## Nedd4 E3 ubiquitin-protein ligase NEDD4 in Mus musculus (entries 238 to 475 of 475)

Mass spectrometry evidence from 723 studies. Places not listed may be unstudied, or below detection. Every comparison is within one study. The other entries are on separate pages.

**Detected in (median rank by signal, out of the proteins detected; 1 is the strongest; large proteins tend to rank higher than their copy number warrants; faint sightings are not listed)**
suprachiasmatic nucleus: #1000 of 1500 (1 study)
medial prefrontal cortex: #1300 of 2400 (1 study)
Hepa 1-6 cells: #2100 of 6100 (2 studies, 1300 to 2800)
T cells: #2200 of 6800 (2 studies, 1800 to 2600)
cecal submucosal edema: #1200 of 2100 (1 study)
Neuro-2a cells: #2300 of 7200 (2 studies, 1800 to 2800)
cultured hippocampal neurons: #1800 of 4400 (1 study)
mammary xenograft tumor (Homo sapiens with Mus musculus): #2500 of 8100 (1 study)
activated T cells: #1300 of 2300 (1 study)
hippocampus: #1900 of 4500 (35 studies, middle half 1600 to 2200)
reticulocytes: #1400 of 2500 (1 study)
B cells: #2500 of 7500 (1 study)
activated splenocytes: #2000 of 5000 (1 study)
bone marrow neutrophils: #1900 of 4100 (2 studies, 1400 to 2300)
CD8+ T cells: #2400 of 6700 (11 studies, middle half 1700 to 3700)
cerebral microvessels: #1400 of 2300 (1 study)
sperm: #2000 of 4600 (2 studies, 1700 to 2300)
frontal cortex: #2100 of 5400 (2 studies, 1900 to 2400)
abscess interface (Mus musculus with Staphylococcus aureus): #1400 of 2200 (1 study)
brainstem: #2100 of 5000 (2 studies, 1400 to 2800)
olfactory bulb: #1800 of 3600 (3 studies, 1200 to 2200)
Purkinje cells: #1700 of 2600 (1 study)
bone marrow pro/pre-B cells: #2100 of 4200 (1 study)
peritoneal macrophages: #2700 of 6800 (1 study)
T-cell blasts: #2100 of 4100 (1 study)
circle of Willis: #2100 of 4000 (1 study)
cortex: #1700 of 2500 (3 studies, 990 to 1900)
Th2 cells: #2800 of 7200 (2 studies, 2600 to 3100)
ventral tegmental area: #1900 of 3200 (1 study)
intestinal epithelial cells: #2900 of 7300 (1 study)
saliva: #1800 of 2700 (1 study)
blastocyst: #2300 of 4400 (3 studies, 2000 to 3300)
spleen B cells: #2700 of 5900 (2 studies, 2100 to 3300)
bone marrow-derived dendritic cells: #2000 of 3200 (1 study)
bone marrow-derived macrophages: #3100 of 7100 (2 studies, 2800 to 3300)
peritoneal exudate cells: #2500 of 4700 (1 study)
Th17 cells: #2900 of 6000 (1 study)
marginal zone B cells: #2600 of 4900 (1 study)
splenic marginal zone B cells: #2600 of 4900 (1 study)
Hoxb8-derived neutrophils: #2400 of 3900 (1 study)
colon epithelium (Mus musculus with Citrobacter rodentium): #3000 of 6300 (1 study)
lung neutrophils: #2500 of 4200 (1 study)
cultured microglia: #3200 of 7000 (1 study)
small intestine epithelium: #2500 of 4200 (2 studies, 2000 to 3100)
BV-2 cells: #3600 of 8100 (1 study)
lymph node T cells: #3400 of 7000 (1 study)
cortical GFP-negative cells: #2800 of 4700 (1 study)
bone marrow inflammatory monocytes: #3400 of 6700 (1 study)
round spermatids: #3300 of 6100 (2 studies, 2900 to 3600)
hippocampal CA pyramidal cell layer: #2600 of 3800 (1 study)
activated B cells: #3800 of 7800 (2 studies, 1800 to 5700)
mini-oocytes: #3500 of 6000 (1 study)
CD4+ T cells: #4200 of 7200 (4 studies, 3800 to 5200)
splenic red pulp macrophages: #4300 of 6400 (1 study)
hippocampal graft (Homo sapiens with Mus musculus): #4900 of 7600 (1 study)
spinal cord macrophages: #5800 of 8400 (1 study)

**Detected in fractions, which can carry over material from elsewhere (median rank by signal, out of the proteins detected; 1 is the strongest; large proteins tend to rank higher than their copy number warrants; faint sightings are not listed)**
dermal microvascular endothelial cells, extracellular vesicles: #96 of 3300 (1 study)
embryonic fibroblasts, cytoplasm: #110 of 2000 (1 study)
primary myoblasts, cytoplasm: #150 of 3800 (1 study)
embryonic fibroblasts, membranes: #160 of 3700 (1 study)
C2C12 cells, cytoplasm: #240 of 6900 (1 study)
3T3-J2 fibroblasts, culture medium: #100 of 1100 (1 study)
pancreas, soluble fraction: #240 of 4000 (1 study)
mesothelial cells, cytosol: #250 of 4200 (1 study)
liver, extracellular matrix: #220 of 2800 (1 study)
MC3T3-E1 cells, matrix vesicles: #170 of 1600 (1 study)
pancreatic ductal adenocarcinoma cells, integrin adhesion complexes: #94 of 420 (1 study)
embryonic stem cells, cytosol: #290 of 3300 (1 study)
small intestinal epithelial cells, cytosol: #380 of 4900 (1 study)
B16-F10 cells, protein aggregates: #200 of 1400 (1 study)
stem cells, chromatin: #370 of 4300 (1 study)
epiblast stem cells, chromatin: #360 of 4000 (1 study)
frontal cortex, synaptosomes: #320 of 3000 (1 study)
hepatic stellate cells, cytosol: #340 of 3100 (1 study)
gastrocnemius muscle, soluble fraction: #410 of 4300 (1 study)
pancreatic cancer cells, cell surface: #170 of 590 (1 study)
E0771 LM2 cells, plasma membrane: #420 of 3300 (1 study)
heart, decellularized extracellular matrix: #440 of 2600 (1 study)
B16-F1R2 cells, extracellular vesicles: #340 of 1500 (1 study)
iKras PDAC cells, RNA-bound proteins (OOPS interface): #410 of 2200 (1 study)
B16-F1 cells, extracellular vesicles: #340 of 1500 (1 study)
skeletal muscle, cytosol: #360 of 1500 (1 study)
B16-F10 cells, extracellular vesicles: #380 of 1400 (2 studies, 380 to 390)
embryonic stem cells, mitotic chromosomes: #590 of 3100 (1 study)
astrocytes, culture medium: #630 of 3400 (1 study)
iKras PDAC cells, OOPS organic phase: #570 of 2600 (1 study)
early differentiated embryonic stem cells, chromatin: #740 of 4200 (1 study)
brain endothelial cells, culture medium: #530 of 2000 (1 study)
intestinal organoids, mitochondria: #640 of 2700 (1 study)
brain endothelial cells, extracellular vesicles: #880 of 4900 (1 study)
neocortex, polysomes: #560 of 2000 (1 study)
lung, nuclear extract: #1100 of 7400 (1 study)
lung, extracellular vesicles: #760 of 3600 (1 study)
heart left ventricle, soluble fraction: #790 of 3800 (1 study)
spinal cord, insoluble fraction: #790 of 3800 (1 study)
C2C12 cells, nucleus: #980 of 5800 (1 study)
embryonic stem cells, chromatin: #770 of 3500 (5 studies, 580 to 1400)
9091 pancreatic cancer cells, culture medium: #700 of 2700 (1 study)
bone marrow neutrophils, neutrophil extracellular traps: #920 of 4600 (1 study)
cerebral cortex, synaptoneurosomes: #1300 of 8600 (1 study)
retina photoreceptor segments, photoreceptor segments: #760 of 3000 (1 study)
retina outer nuclear layer, outer nuclear layer: #820 of 3200 (1 study)
embryonic stem cells, nucleus: #1100 of 5400 (2 studies, 410 to 1700)
liver, post-nuclear supernatant: #910 of 3800 (1 study)
liver, cytoplasm: #1200 of 6600 (1 study)
heart, membranes: #1100 of 4900 (1 study)
bone marrow neutrophils, neutrophil extracellular traps (Mus musculus with SFTS virus): #1000 of 4200 (1 study)
small intestinal epithelial cells, membranes: #1300 of 6400 (1 study)
gonadal white adipocytes, culture medium: #1400 of 6900 (1 study)
mesothelial cells, membranes: #1300 of 6000 (1 study)
brain, synaptoneurosomes: #1100 of 4300 (1 study)
pluripotent stem cells, chromatin: #1300 of 5600 (1 study)
hippocampus, cytosol: #1600 of 7800 (1 study)
striatum, synaptosomes: #1600 of 7800 (1 study)
cortical neuron neurites, neurites: #1200 of 4500 (1 study)
cerebral cortex, cytosol: #1700 of 8200 (1 study)
brain, membranes: #1300 of 4600 (1 study)
brain microvessels, microvascular fragments: #1800 of 9100 (1 study)
kidney, nuclear extract: #1700 of 7200 (1 study)
liver, nuclear extract: #1700 of 6500 (1 study)
bone marrow, cytoplasm: #1800 of 7300 (1 study)
cortical neuron soma, soma: #1700 of 5800 (1 study)

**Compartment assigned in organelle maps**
cytoplasm: liver

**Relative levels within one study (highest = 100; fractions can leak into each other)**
intestinal crypt (Paneth cell-enriched) 100, intestinal smooth muscle 95, intestinal villus 12
thymus 100, spleen 36
cultured microglia 100, BV-2 cells 80, microglia 8
gonadal adipose tissue 100, subcutaneous white adipose tissue 87, stomach 46, spleen 44, down to liver 21
dorsal root ganglion 100, paw skin 65, sciatic nerve 30, dorsal spinal cord 9
fractions of neural stem cells: cytosol 100, whole 66, nucleus 14
fractions of 4T1 cells: blebbisomes 100, small extracellular vesicles 79, large extracellular vesicles 47, motile vesicles 44, down to 2800 g pellet 17

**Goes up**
conditioned medium of lethally irradiated mouse 3T3-J2 fibroblast feeder cells; low-quality vs standard-quality feeder layer, medium at 16 h: 1.8-fold (n=3)
CD19+ B cells sorted from lymph nodes of adult C57BL/6 mice; LPS and IL-4 (24 h) vs naive: 2.8-fold (n=3)
splenic CD23+ B cells from mice, purified and stimulated in vitro; TLR9 ligand added vs none, in wild-type B cells stimulated with anti-IgM and anti-CD40: 1.9-fold (n=4)
splenic CD23+ B cells from mice, purified and stimulated in vitro; TLR9 ligand added vs none, in Rock1 knockout B cells stimulated with anti-IgM and anti-CD40: 2-fold (n=4)
B cells purified from lymph nodes of adult C57BL/6 mice; anti-CD40 (40 h) vs naive: 7-fold (n=3)
B cells purified from lymph nodes of adult C57BL/6 mice; anti-CD40 + IL-4 (40 h) vs naive: 8.6-fold (n=3)
B cells purified from lymph nodes of adult C57BL/6 mice; anti-IgM (40 h) vs naive: 3.5-fold (n=3)
B cells purified from lymph nodes of adult C57BL/6 mice; anti-IgM + anti-CD40 (40 h) vs naive: 6.8-fold (n=3)
B cells purified from lymph nodes of adult C57BL/6 mice; anti-IgM + anti-CD40 + IL-4 (40 h) vs naive: 1.9-fold (n=3)
blastocysts from C57BL/6J female x PWK/PhJ male mice, cultured in vitro from 8-cell embryos vs full-grown oocytes of C57BL/6J female mice; blastocyst vs full-grown oocyte: 3.6-fold (n=2)
sorted CD45-intermediate B220-intermediate IgM-negative pro- and pre-B cell precursors from bone marrow of mice; leukemia with homozygous mutant IL7R vs control pro/pre-B cells: 2.2-fold (n=3)
primary CD4+ T cells from mice transduced with an empty vector; CD3/CD28 activation for 24 h vs non-stimulated, empty vector: 1.5-fold (n=4)
primary CD4+ T cells from mice transduced with an empty vector; CD3/CD28 activation for 48 h vs non-stimulated, empty vector: 2.7-fold (n=4)
mouse CD8 T cells activated and expanded in culture for 8 days; Dot1l knockout vs wild type: 1.8-fold (n=4)
mouse CD8 T cells activated and expanded in culture for 8 days; SGC-0946 vs DMSO: 1.5-fold (n=4)
CD8+ T cells from wild-type mice; CD3/CD28 stimulation for 48 h vs not stimulated, Foxk1 knockout: 2.2-fold (n=4)
cochleae of male BALB/c mice vs cochleae of adult male BALB/c mice; neonatal vs normal-hearing adult: 3-fold (n=3)
isolated colonic epithelial cells of mice; Citrobacter rodentium infection (14 days) vs uninfected, in epithelial Dhps-deleted mice: 2.3-fold (n=3)
mouse E14Tg2a embryonic stem cells; serum/LIF steady state vs 2iL ground state: 2-fold (n=3)
mouse embryonic stem cell-derived gastruloids; 48 h vs 0 h: 1.7-fold (n=3)
mouse embryonic stem cell-derived gastruloids; 96 h vs 0 h: 1.6-fold (n=3)
mouse embryonic stem cell-derived gastruloids; 120 h vs 0 h: 1.8-fold (n=3)
immortalized adult-derived mouse microglial (IMG) cells; Kdm5b knockout pool vs wild type: 1.6-fold (n=3)
immortalized adult-derived mouse microglial (IMG) cells; Kdm5b knockout pool vs wild type, both with 50 mM ethanol for 24 h: 1.5-fold (n=3)
kidney of adult mice; unilateral ureteral obstruction vs sham operation: 7.1-fold (n=5)
mouse kidney medullary (KM) cells; ethanol vs untreated, in wild-type cells: 1.9-fold (n=3)
mouse kidney medullary (KM) cells; ethanol vs untreated, in Bbs4 knockout cells: 1.7-fold (n=3)
liver of adult C57BL/6 mice; NRF1 knockout vs control: 4.1-fold (n=12)
liver of mice; liver-specific Lonp1 knockout vs wild type: 1.9-fold (n=3)
quiescent primary lung fibroblasts from mice, grown to confluence in culture; 32 °C vs 37 °C, both in 350 mOsm/l medium: 1.3-fold (n=2)
cultured primary mouse mast cells; IgE and IL-4 vs untreated: 1.6-fold (n=4)
cultured primary mouse mast cells; IL-4 and IL-33 vs untreated: 1.7-fold (n=4)
cultured primary mouse mast cells; IgE, IL-4 and IL-33 vs untreated: 1.9-fold (n=4)
mouse prostate cancer MPC3 cells; RNF185 shRNA knockdown vs empty pLKO vector control: 1.6-fold (n=3)
oocytes isolated from mouse ovaries; postnatal day 15 vs day 10: 4.2-fold (n=6)
pancreatic islets of female mice; beta-cell Vps41 knockout vs floxed control: 1.9-fold (n=3)
tears of adult female mice; corneal abrasion (18 h) vs basal, in Pax6+/+ mice: 2-fold (n=5)
tears of adult female mice; corneal abrasion (18 h) vs basal, in Pax6+/- mutant mice: 1.9-fold (n=5)
testis of 11-month-old male mice; human aromatase overexpression (AROM+) vs wild type: 2-fold (n=3)
testis of six-week-old male C57 mice; NHWD870 (4 mg/kg, 3 weeks) vs untreated: 1.3-fold (n=3)

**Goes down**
secreted proteins in concentrated culture supernatant of mouse 9091 pancreatic cancer cells; trametinib plus nintedanib (3 days) vs untreated: 2-fold (n=3)
secreted proteins in concentrated culture supernatant of mouse 9091 pancreatic cancer cells; trametinib plus nintedanib (7 days) vs untreated: 1.8-fold (n=3)
mouse Ba/F3 cells expressing FLT3-ITD with the insertion in the juxtamembrane domain; quizartinib (24 h) vs untreated: 1.6-fold (n=4)
subcellular fractions of mouse Ba/F3 cells expressing FLT3-ITD in the juxtamembrane domain; midostaurin (100 nM, 24 h) vs untreated: 1.8-fold (n=3)
brain of C57BL/6J mice; 4 weeks vs 1 week of age: 2.8-fold (n=9)
EpCAM+ colonic epithelial cells sorted from distal colon of C57BL/6 mice; wild-type C. rodentium-attached cells (6 dpi) vs uninfected: 1.4-fold (n=3)
EpCAM+ colonic epithelial cells sorted from distal colon of C57BL/6 mice; CRM12 C. rodentium-attached cells (6 dpi) vs uninfected: 1.4-fold (n=3)
EpCAM+ colonic epithelial cells sorted from distal colon of C57BL/6 mice; C. rodentium-attached vs non-attached cells, CRM12 infection at 6 dpi: 1.3-fold (n=3)
cultured mouse cells with mutant ZNG1 vs cultured mouse cells with wild-type ZNG1; ZNG1 mutant vs wild type, both with Beng50: 1.8-fold (n=4)
mouse embryonic fibroblasts and early iPSC colonies during reprogramming with Yamanaka factors; CYLD-deficient vs wild-type, day 4 of reprogramming: 1.6-fold (n=3)
immortalized mouse embryonic fibroblasts; Lonp1 siRNA knockdown (48 h) vs non-targeting siRNA: 1.8-fold (n=3)
immortalized mouse embryonic fibroblasts; Lonp1 siRNA knockdown vs non-targeting siRNA, both in Clpp knockout cells: 1.6-fold (n=3)
chromatin purified by SPACE from 46C mouse embryonic stem cells; 2i + LIF medium vs serum + LIF medium: 1.9-fold (n=2)
46C mouse embryonic stem cells; 2i + LIF medium vs serum + LIF medium: 1.6-fold (n=2)
epididymal visceral white adipose tissue of mice; 8 weeks high-fat diet vs 8 weeks regular chow: 2.5-fold (n=5)
epididymal visceral white adipose tissue of mice; 4 weeks high-fat diet then 4 weeks chow vs 8 weeks regular chow: 3-fold (n=5)
medium conditioned for 24 h by gonadal white adipose tissue adipocytes from high-fat-diet-fed mice; medium from Atg7 knockout adipocytes vs medium from wild type adipocytes, both on high-fat diet: 2.3-fold (n=4)
mouse Hepa1-6 hepatoma cells; 6-AN/Cys@ZIF-8 (24 h) vs untreated: 2.1-fold (n=4)
neutrophils differentiated from mouse Hoxb8 cells for 4 days vs mouse Hoxb8 cell-derived progenitors, before differentiation; day 4 neutrophils vs day 0 progenitors, control cells: 3.1-fold (n=3)
mini-gut organoids grown from mouse Lgr5+ intestinal stem cells in Matrigel; differentiated enterocyte-like state (Wnt inhibition with IWP-2) vs crypt-like state (Wnt stimulation with CHIR99021): 2.3-fold (n=3)
mini-gut organoids grown in Matrigel from mouse Lgr5+ intestinal stem cells; differentiated (Wnt inhibition, IWP-2) vs crypt-like (Wnt stimulation, CHIR99021): 2.3-fold (n=3)
kidney of C57BL/6J mice; 4 weeks vs 1 week of age: 1.9-fold (n=10)
whole lenses of postnatal day 30 C57BL/6J mice vs whole lenses of postnatal day 1 C57BL/6J mice; postnatal day 30 vs postnatal day 1, wild type: 1.5-fold (n=3)
liver of C57BL/6J mice; 4 weeks vs 1 week of age: 1.6-fold (n=10)
matrix vesicles isolated from extracellular matrix of MC3T3-E1 mouse osteoblast cultures; day 21 vs day 7 of osteogenic differentiation: 2.9-fold (n=3)
neocortex lysate of CD-1 mice; E15.5 vs E14: 2-fold (n=3)
sorted male germ cells from mouse testis; zygotene vs leptotene spermatocytes: 3.2-fold (n=3)
spleen of C57BL/6J mice; 4 weeks vs 1 week of age: 1.8-fold (n=10)

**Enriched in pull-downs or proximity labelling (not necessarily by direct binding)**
streptavidin pull-downs of protease-protected autophagosome content from APEX2-LC3B-expressing mouse embryonic fibroblasts; with biotin-phenol vs without biotin-phenol, wild-type TBK1: 5.5-fold (n=4, technical repeats)
anti-FLAG pull-downs from formaldehyde-crosslinked doxycycline-inducible Dppa3-FLAG mouse embryonic stem cells; DPPA3-FLAG anti-FLAG pull-down vs control IgG: 2.4-fold (n=3)
anti-KLF5 and control IgG immunoprecipitations from mouse E14 embryonic stem cells; KLF5 antibody pull-down vs IgG control: quantified only in ESC KLF5 (n=3)
Cplx4 peptide affinity purifications from detergent extracts of adult mouse retina; wild-type Cplx4 peptide pull-down vs SNARE-binding-deficient mutant Cplx4 peptide pull-down: 3.6-fold (n=6, technical repeats)
anti-KLF5 and control IgG immunoprecipitations from mouse trophoblast stem cells; KLF5 antibody pull-down vs IgG control: 54-fold (n=3)

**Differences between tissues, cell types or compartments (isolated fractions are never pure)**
Mus musculus 4T1 cells; big EVs vs small EVs: 3.6-fold higher (n=3)
extracellular vesicles from mouse 4T1 breast cancer cells; MoVes vs small EVs: 1.6-fold lower (n=3)
Mus musculus; isolated brain endothelial cells vs full brain tissue: 1.8-fold higher (n=4)
Mus musculus; GFP-positive interneurons vs GFP-negative cells, both from sham mice: 2.5-fold higher (n=6)
Mus musculus; GFP-positive interneurons vs GFP-negative cells, both sham: 1.7-fold higher (n=6)
Mus musculus; dorsal spinal cord vs dorsal root ganglia: 10-fold lower (n=6)
laser-capture microdissected regions of mouse small intestine; crypt region (Paneth cell-enriched) vs villi: 6.5-fold higher (n=3)
Mus musculus; villi vs crypts, both pair-fed: 2.2-fold lower (n=7)
mouse neural stem cells; nucleus vs whole cell input: 4.8-fold lower (n=4)
mouse neural stem cells; nucleus vs cytosol: 7.1-fold lower (n=4)
Mus musculus; sorted mast cells vs total peritoneal exudate cells: 12-fold higher (n=6)
Mus musculus; pDC vs cDC1: 1.9-fold lower (n=4)
Mus musculus; preCFU-E vs preMegE, both wild type: 1.8-fold higher (n=3)
Mus musculus T-cell blasts; TIS vs parental cell lysate: quantified only in CD8 T cells (n=3)
Mus musculus T-cell blasts; exosomes vs parental cell lysate: 2.7-fold lower (n=3)
Mus musculus T-cell blasts; CD8+ vs CD4+ T-cell blast lysate: 3.2-fold higher (n=3)
soleus muscle of mice, dissected into parts; tendon vs central muscle: 1.8-fold higher (n=4)
Mus musculus; thymus vs spleen: 2.3-fold higher (n=3)

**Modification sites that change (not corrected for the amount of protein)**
K130 ubiquitination (K-ε-GG remnant) (P46935): liver of mice; high-fat diet vs low-fat diet: quantified only in low-fat diet (n=5)
S16 phosphorylation (P46935): 3T3-L1 adipocytes differentiated in culture from fibroblasts; BCNU and auranofin (2 h) vs untreated, both stimulated with insulin: 1.7-fold higher (n=4)
S309 phosphorylation (P46935): 3T3-L1 adipocytes differentiated in culture from fibroblasts; BCNU and auranofin (2 h) vs untreated, both without insulin: 3-fold higher (n=4)
S309 phosphorylation (P46935): 3T3-L1 adipocytes differentiated in culture from fibroblasts; BCNU and auranofin (2 h) vs untreated, both stimulated with insulin: 2.4-fold higher (n=4)
S309 phosphorylation (P46935): mouse 3T3-L1 adipocytes differentiated in culture; chronic insulin vs untreated, both insulin-stimulated: 1.8-fold lower (n=4)
S309 phosphorylation (P46935): mouse Ba/F3 pro-B cells expressing JAK2; ruxolitinib and EPO vs EPO alone, wild-type JAK2: 3.2-fold lower (n=4)
S309 phosphorylation (P46935): mouse embryonic stem cells grown in SILAC medium; etoposide (0.5 µM, 4 h) vs untreated: 1.6-fold higher (n=2)
S309 phosphorylation (P46935): liver of mice; long-acting glucagon analogue vs vehicle, chow diet: 2.8-fold higher (n=4)
S309 phosphorylation (P46935): mouse mammary tumour cells with a conditional p38a (Mapk14) allele, SILAC-labelled cultures, phosphopeptide-enriched; p38a deletion (4-hydroxytamoxifen) vs ethanol vehicle: 4.7-fold lower (n=7)
S309 phosphorylation (P46935): mouse NIH3T3 cell clones stably expressing human Erk1; day 3 vs day 1 after plating, wild-type Erk1: 2.3-fold higher (n=3)
S309 phosphorylation (P46935): mouse NIH3T3 cell clones stably expressing human Erk1; day 3 vs day 1 after plating, Erk1 R84S: 2.4-fold higher (n=3)
S320 phosphorylation (P46935): quiescent primary lung fibroblasts from mice, grown to confluence in culture; 32 °C vs 37 °C, both in 350 mOsm/l medium: 1.5-fold higher (n=2)
S342 phosphorylation (P46935): 3T3-L1 adipocytes differentiated in culture from fibroblasts; insulin stimulation vs no insulin, both untreated: quantified only in control insulin (n=4)
S543 phosphorylation (P46935): quiescent primary lung fibroblasts from mice, grown to confluence in culture; 32 °C vs 37 °C, both in 350 mOsm/l medium: 1.4-fold lower (n=2)
T287 phosphorylation (P46935): mouse 3T3-L1 adipocytes differentiated in culture; chronic insulin vs untreated, both insulin-stimulated: 1.7-fold lower (n=4)
T287 phosphorylation (P46935): liver of mice; long-acting glucagon analogue vs vehicle, chow diet: 1.9-fold higher (n=4)
Y422 phosphotyrosine (P46935): mouse NMuMG mammary epithelial cells stably expressing the indicated construct; Fgfr2 lacking exon 18 vs full-length Fgfr2: 2.2-fold higher (n=3)